== Chlorocebus sabaeus PSMD3 – Proteasome 26S subunit, non-ATPase 3 ==

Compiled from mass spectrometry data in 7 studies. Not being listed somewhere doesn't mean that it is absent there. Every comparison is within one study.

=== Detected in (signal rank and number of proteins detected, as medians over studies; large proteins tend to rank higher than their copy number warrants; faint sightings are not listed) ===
- Vero E6 cells (Chlorocebus sabaeus with Severe acute respiratory syndrome coronavirus 2) — no. 290 of 2900 (6 studies, 180 to 980)
- COS-7 cells — no. 650 of 7900 (1 study)
- Vero E6 cells — no. 870 of 5100 (2 studies, 560 to 1200)